# Proteins co-purifying with tagged SZT2 from amino acid- and growth factor-starved human HEK293 cells, compared with a GFP control pull-down [1-206 of 1033]

HEK293 Flp-In T-REx cells were induced to express Strep-HA-tagged SZT2, or tagged GFP as a control. Before harvest they were starved of amino acids and growth factors. Tagged proteins and their partners were captured on Strep-Tactin beads and eluted with biotin. SZT2 is the largest subunit of KICSTOR, a lysosomal complex with KPTN, ITFG2 and C12orf66 that helps keep mTORC1 off when amino acids are scarce; loss-of-function mutations in SZT2 cause a severe epileptic encephalopathy.

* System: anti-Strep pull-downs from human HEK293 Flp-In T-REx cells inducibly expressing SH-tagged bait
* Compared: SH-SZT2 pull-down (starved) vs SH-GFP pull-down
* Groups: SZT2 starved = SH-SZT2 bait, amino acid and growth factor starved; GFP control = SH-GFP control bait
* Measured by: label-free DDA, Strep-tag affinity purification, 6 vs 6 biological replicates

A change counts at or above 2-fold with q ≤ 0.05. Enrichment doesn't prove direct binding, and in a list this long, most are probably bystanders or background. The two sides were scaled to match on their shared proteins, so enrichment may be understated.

Of 2819 proteins compared, 1033 were enriched.

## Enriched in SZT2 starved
gene	protein_name	fold_change	consistent_replicates
SV2A	Synaptic vesicle glycoprotein 2A	880x	6/6
CSNK2B	Casein kinase II subunit beta	600x	6/6
ITFG2	KICSTOR complex protein ITFG2	470x	6/6
YY1	Transcriptional repressor protein YY1	190x	6/6
LSM14A	Protein LSM14 homolog A	110x	6/6
MRPS11	Small ribosomal subunit protein uS11m	87x	6/6
ASH2L	Set1/Ash2 histone methyltransferase complex subunit ASH2	84x	6/6
AKAP8	A-kinase anchor protein 8	78x	6/6
NACA	Nascent polypeptide-associated complex subunit alpha	72x	6/6
NSMCE4A	Non-structural maintenance of chromosomes element 4 homolog A	69x	6/6
GDAP2	Ganglioside-induced differentiation-associated protein 2	57x	6/6
SAMM50	Sorting and assembly machinery component 50 homolog	56x	6/6
SMIM8	Small integral membrane protein 8	55x	6/6
TLN1	Talin-1	53x	6/6
ADNP	Activity-dependent neuroprotector homeobox protein	50x	6/6
NME7	Nucleoside diphosphate kinase homolog 7	46x	6/6
PIGT	GPI-anchor transamidase component PIGT	44x	6/6
SAP30	Histone deacetylase complex subunit SAP30	44x	6/6
GBF1	Golgi-specific brefeldin A-resistance guanine nucleotide exchange factor 1	41x	6/6
MRPL57	Large ribosomal subunit protein mL63	39x	6/6
EIF3A	Eukaryotic translation initiation factor 3 subunit A	36x	6/6
USP19	Ubiquitin carboxyl-terminal hydrolase 19	36x	6/6
SZT2	KICSTOR complex protein SZT2	32x	6/6
RPS13	Small ribosomal subunit protein uS15	32x	6/6
KIF1A	Kinesin-like protein KIF1A	31x	6/6
MRPS9	Small ribosomal subunit protein uS9m	28x	6/6
CDK4	Cyclin-dependent kinase 4	28x	6/6
GTPBP6	Putative GTP-binding protein 6	28x	6/6
SCRIB	Protein scribble homolog	27x	6/6
STUB1	E3 ubiquitin-protein ligase CHIP	26x	6/6
SIPA1L2	Signal-induced proliferation-associated 1-like protein 2	26x	6/6
LRRC41	Leucine-rich repeat-containing protein 41	25x	6/6
POLR3B	DNA-directed RNA polymerase III subunit RPC2	25x	6/6
CCZ1B	Vacuolar fusion protein CCZ1 homolog B	24x	6/6
SND1	Staphylococcal nuclease domain-containing protein 1	24x	6/6
KICS2	KICSTOR subunit 2	23x	6/6
UTP15	U3 small nucleolar RNA-associated protein 15 homolog	22x	6/6
DYNC2H1	Cytoplasmic dynein 2 heavy chain 1	21x	6/6
FN3KRP	Ketosamine-3-kinase	20x	6/6
DNAJC7	DnaJ homolog subfamily C member 7	20x	6/6
ATP6AP2	Renin receptor	19x	6/6
IFT172	Intraflagellar transport protein 172 homolog	19x	6/6
BAG4	BAG family molecular chaperone regulator 4	19x	6/6
NDUFAF3	NADH dehydrogenase [ubiquinone] 1 alpha subcomplex assembly factor 3	18x	6/6
TCP11L1	T-complex protein 11-like protein 1	18x	6/6
CKAP5	Cytoskeleton-associated protein 5	17x	6/6
ZNF664	Zinc finger protein 664	16x	6/6
RPL35	Large ribosomal subunit protein uL29	16x	6/6
RNF7	RING-box protein 2	16x	6/6
PFAS	Phosphoribosylformylglycinamidine synthase	16x	6/6
USP1	Ubiquitin carboxyl-terminal hydrolase 1	16x	6/6
ZNF598	E3 ubiquitin-protein ligase ZNF598	15x	6/6
CDK1	Cyclin-dependent kinase 1	15x	6/6
AP3S2	AP-3 complex subunit sigma-2	15x	6/6
BAG5	BAG family molecular chaperone regulator 5	15x	6/6
MON2	Protein MON2 homolog	15x	6/6
ASNS	Asparagine synthetase [glutamine-hydrolyzing]	15x	6/6
HSP90AA1	Heat shock protein HSP 90-alpha	15x	6/6
ST13	Hsc70-interacting protein	14x	6/6
ATP5MG	ATP synthase F(0) complex subunit g, mitochondrial	14x	6/6
SENP2	Sentrin-specific protease 2	14x	6/6
PPP3CA	Protein phosphatase 3 catalytic subunit alpha	14x	6/6
BAG2	BAG family molecular chaperone regulator 2	13x	6/6
CSNK2A2	Casein kinase II subunit alpha'	13x	6/6
SENP1	Sentrin-specific protease 1	13x	6/6
CTPS1	CTP synthase 1	13x	6/6
KPTN	KICSTOR complex protein kaptin	13x	6/6
DVL2	Segment polarity protein dishevelled homolog DVL-2	12x	6/6
PTDSS1	Phosphatidylserine synthase 1	12x	6/6
DNAJB1	DnaJ homolog subfamily B member 1	12x	6/6
GCN1	Stalled ribosome sensor GCN1	12x	6/6
COMT	Catechol O-methyltransferase	12x	6/6
IMMT	MICOS complex subunit MIC60	12x	6/6
SLIRP	SRA stem-loop-interacting RNA-binding protein, mitochondrial	12x	6/6
MRPS34	Small ribosomal subunit protein mS34	12x	6/6
PDRG1	p53 and DNA damage-regulated protein 1	11x	6/6
FOXRED2	FAD-dependent oxidoreductase domain-containing protein 2	11x	6/6
ARL2	ADP-ribosylation factor-like protein 2	11x	6/6
DYNC1I2	Cytoplasmic dynein 1 intermediate chain 2	11x	6/6
AAAS	Aladin	11x	6/6
EXOSC6	Exosome complex component MTR3	11x	6/6
UBAP2	Ubiquitin-associated protein 2	11x	6/6
CLPB	Mitochondrial disaggregase	11x	6/6
PLEKHA5	Pleckstrin homology domain-containing family A member 5	10x	6/6
AURKB	Aurora kinase B	10x	6/6
ZKSCAN8	Zinc finger protein with KRAB and SCAN domains 8	10x	6/6
PRPF6	Pre-mRNA-processing factor 6	10x	6/6
DNAJC9	DnaJ homolog subfamily C member 9	9.8x	6/6
EIF3G	Eukaryotic translation initiation factor 3 subunit G	9.6x	6/6
RRM1	Ribonucleoside-diphosphate reductase large subunit	9.5x	6/6
PSMB7	Proteasome subunit beta type-7	9.5x	6/6
S100A2	Protein S100-A2	9.3x	6/6
MBIP	MAP3K12-binding inhibitory protein 1	9.3x	6/6
ARCN1	Coatomer subunit delta	9.1x	6/6
CHURC1	Protein Churchill	9.1x	6/6
RAB6B	Ras-related protein Rab-6B	9.1x	6/6
LARP4B	La-related protein 4B	9.1x	6/6
MAP7D2	MAP7 domain-containing protein 2	8.8x	6/6
ATP2B1	Plasma membrane calcium-transporting ATPase 1	8.8x	6/6
PHB2	Prohibitin-2	8.7x	6/6
MRPS22	Small ribosomal subunit protein mS22	8.6x	6/6
MAP3K21	Mitogen-activated protein kinase kinase kinase 21	8.5x	6/6
RNF2	E3 ubiquitin-protein ligase RING2	8.5x	6/6

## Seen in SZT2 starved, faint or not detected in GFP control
gene_name	protein	replicates_detected
MRPL13	Large ribosomal subunit protein uL13m	6/6
CUL4B	Cullin-4B	6/6
PREB	Guanine nucleotide-exchange factor SEC12	6/6
PFDN2	Prefoldin subunit 2	6/6
NCKAP5L	Nck-associated protein 5-like	6/6
TSEN54	tRNA-splicing endonuclease subunit Sen54	6/6
SIX1	Homeobox protein SIX1	6/6
MAGT1	Dolichyl-diphosphooligosaccharide--protein glycosyltransferase subunit MAGT1	6/6
MKS1	Tectonic-like complex member MKS1	6/6
EIF3CL	Eukaryotic translation initiation factor 3 subunit C-like protein	6/6
DCP1A	mRNA-decapping enzyme 1A	6/6
MAPK6	Mitogen-activated protein kinase 6	6/6
TSC22D3	TSC22 domain family protein 3	6/6
MTCH1	Mitochondrial carrier homolog 1	6/6
NR2F2	COUP transcription factor 2	6/6
DDX18	ATP-dependent RNA helicase DDX18	6/6
ZNF33A	Zinc finger protein 33A	6/6
ABCD3	ATP-binding cassette sub-family D member 3	6/6
NR2F6	Nuclear receptor subfamily 2 group F member 6	6/6
EHD1	EH domain-containing protein 1	6/6
PAM16	Mitochondrial import inner membrane translocase subunit TIM16	6/6
RRP9	U3 small nucleolar RNA-interacting protein 2	6/6
HOXC11	Homeobox protein Hox-C11	6/6
PKP2	Plakophilin-2	6/6
ERAL1	GTPase Era, mitochondrial	6/6
SLC16A1	Monocarboxylate transporter 1	6/6
VEZF1	Vascular endothelial zinc finger 1	6/6
OAT	Ornithine aminotransferase, mitochondrial	6/6
MYL6	Myosin light polypeptide 6	6/6
FNDC3B	Fibronectin type III domain-containing protein 3B	6/6
PYCR2	Pyrroline-5-carboxylate reductase 2	6/6
RHOT1	Mitochondrial Rho GTPase 1	6/6
PFKM	ATP-dependent 6-phosphofructokinase, muscle type	6/6
TTC3	E3 ubiquitin-protein ligase TTC3	6/6
SH3GLB1	Endophilin-B1	6/6
EHMT1	Histone-lysine N-methyltransferase EHMT1	6/6
AKAP1	A-kinase anchor protein 1, mitochondrial	6/6
TRRAP	Transformation/transcription domain-associated protein	6/6
EXOC5	Exocyst complex component 5	6/6
MPDZ	Multiple PDZ domain protein	6/6
CEP78	Centrosomal protein of 78 kDa	6/6
ARRDC1	Arrestin domain-containing protein 1	6/6
FLOT2	Flotillin-2	6/6
MCL1	Induced myeloid leukemia cell differentiation protein Mcl-1	6/6
PIAS1	E3 SUMO-protein ligase PIAS1	6/6
DNAJB5	DnaJ homolog subfamily B member 5	6/6
HSPA6	Heat shock 70 kDa protein 6	6/6
TARDBP	TAR DNA-binding protein 43	6/6
PIH1D1	PIH1 domain-containing protein 1	6/6
ZNG1A	Zinc-regulated GTPase metalloprotein activator 1A	6/6
HDHD3	Haloacid dehalogenase-like hydrolase domain-containing protein 3	6/6
CST3	Cystatin-C	6/6
PHKG2	Phosphorylase b kinase gamma catalytic chain, liver/testis isoform	6/6
EARS2	Nondiscriminating glutamyl-tRNA synthetase EARS2, mitochondrial	6/6
TOP3A	DNA topoisomerase 3-alpha	6/6
APOL2	Apolipoprotein L2	6/6
DCAF13	DDB1- and CUL4-associated factor 13	6/6
TMEM109	Voltage-gated monoatomic cation channel TMEM109	6/6
PRADC1	Protease-associated domain-containing protein 1	6/6
CSNK1E	Casein kinase I isoform epsilon	6/6
HOXA9	Homeobox protein Hox-A9	6/6
RFC4	Replication factor C subunit 4	6/6
CSNK1A1	Casein kinase I isoform alpha	6/6
NUDT19	Acyl-coenzyme A diphosphatase NUDT19	6/6
PKP4	Plakophilin-4	6/6
PRIM2	DNA primase large subunit	6/6
ZFPL1	Zinc finger protein-like 1	6/6
C15orf39	Uncharacterized protein C15orf39	6/6
KEAP1	Kelch-like ECH-associated protein 1	6/6
TXNDC5	Thioredoxin domain-containing protein 5	6/6
LAMTOR2	Ragulator complex protein LAMTOR2	6/6
AP3M2	AP-3 complex subunit mu-2	6/6
GLMN	Glomulin	6/6
NOMO2	BOS complex subunit NOMO2	6/6
SP2	Transcription factor Sp2	6/6
GTF2A2	Transcription initiation factor IIA subunit 2	6/6
RFC2	Replication factor C subunit 2	6/6
DCAF10	DDB1- and CUL4-associated factor 10	6/6
SMG8	Nonsense-mediated mRNA decay factor SMG8	6/6
NDUFA5	NADH dehydrogenase [ubiquinone] 1 alpha subcomplex subunit 5	6/6
PNMA2	Paraneoplastic antigen Ma2	6/6
GPX4	Phospholipid hydroperoxide glutathione peroxidase GPX4	6/6
PPIL3	Peptidyl-prolyl cis-trans isomerase-like 3	6/6
SNRPG	Small nuclear ribonucleoprotein G	6/6
GTF2H2	General transcription factor IIH subunit 2	6/6
XRCC3	DNA repair protein XRCC3	6/6
DNAJC11	DnaJ homolog subfamily C member 11	6/6
FAM83H	Protein FAM83H	6/6
C12orf57	Protein C10	6/6
NDUFA9	NADH dehydrogenase [ubiquinone] 1 alpha subcomplex subunit 9, mitochondrial	6/6
DIAPH1	Protein diaphanous homolog 1	6/6
FSCN1	Fascin	6/6
QTRT2	Queuine tRNA-ribosyltransferase accessory subunit 2	6/6
SLC25A4	ADP/ATP translocase 1	6/6
SRPK2	SRSF protein kinase 2	6/6
AGK	Acylglycerol kinase, mitochondrial	6/6
C1orf43	Protein C1orf43	6/6
PUSL1	tRNA pseudouridine synthase-like 1	6/6
HSP90AB4P	Putative heat shock protein HSP 90-beta 4	6/6
TTC12	Tetratricopeptide repeat protein 12	6/6
HOXB9	Homeobox protein Hox-B9	6/6
IGBP1	Immunoglobulin-binding protein 1	6/6
MRPL47	Large ribosomal subunit protein uL29m	6/6

The bait and its KICSTOR partner ITFG2 are both strongly enriched over the GFP control. Many other enriched proteins are abundant or frequently co-purifying species, such as cytosolic and mitochondrial ribosomal subunits, NACA and talin, so enrichment over GFP alone does not establish a specific or direct interaction. Neuronal proteins such as SV2A and KIF1A also appear, which fits the partly neuronal character of HEK293 cells.